5alpha-Pregnane-3beta,20beta-diol monosulfate

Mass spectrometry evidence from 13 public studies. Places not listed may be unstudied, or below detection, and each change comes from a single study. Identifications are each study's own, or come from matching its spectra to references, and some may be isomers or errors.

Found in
- blood plasma (Homo sapiens): 9 studies
- feces (Homo sapiens): 2 studies
- blood serum (Homo sapiens): 1 study
- urine (Homo sapiens): 1 study
- feces (microbial community with Homo sapiens): 1 study

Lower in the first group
- obese with neuropathy vs lean controls, in blood plasma of obese adults vs blood plasma of lean adults without neuropathy: 1.7-fold (n=43)
- during COVID-19 vs before COVID-19 diagnosis, in plasma of patients with COVID-19: 1.7-fold (n=86)